Ighv5-9 – Immunoglobulin heavy variable 5-9 in Mus musculus

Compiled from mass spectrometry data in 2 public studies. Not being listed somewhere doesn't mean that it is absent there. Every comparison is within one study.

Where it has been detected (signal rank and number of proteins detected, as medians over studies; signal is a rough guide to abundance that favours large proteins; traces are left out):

- bloodstream-form parasites (Trypanosoma brucei brucei with Mus musculus); no. 2000 of 5300 (1 study)
- midbrain; no. 2700 of 5100 (1 study)

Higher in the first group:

- 12 days after Trypanosoma brucei brucei infection vs before infection, in control Black mice, in blood plasma of C57BL/6 (Black) mice: 3.5× (n=3)
- 12 days after Trypanosoma brucei brucei infection vs before infection, in haptoglobin-knockout mice, in blood plasma of haptoglobin-knockout mice: 3.6× (n=3)